**VIT_03s0038g03270 non-specific serine/threonine protein kinase in Vitis vinifera**

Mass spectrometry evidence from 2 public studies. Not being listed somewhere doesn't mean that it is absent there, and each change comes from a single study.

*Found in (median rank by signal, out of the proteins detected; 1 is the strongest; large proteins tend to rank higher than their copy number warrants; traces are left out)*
- leaf (Vitis vinifera with Grapevine red blotch virus)	no. 310 of 2400 (1 study)
- leaf	no. 330 of 2300 (1 study)
- young leaf	no. 400 of 2400 (1 study)
- young leaf (Vitis vinifera with Grapevine red blotch virus)	no. 410 of 2400 (1 study)
- leaf petiole (Vitis vinifera with Grapevine red blotch virus)	no. 1600 of 4000 (1 study)
- leaf petiole	no. 1800 of 3900 (1 study)

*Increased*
- veraison vs pre-veraison — berry mesocarp of Niagara Rosada grapevine — 2.1x (n=3)
- post-veraison vs pre-veraison — berry mesocarp of Niagara Rosada grapevine — 2.9x (n=3)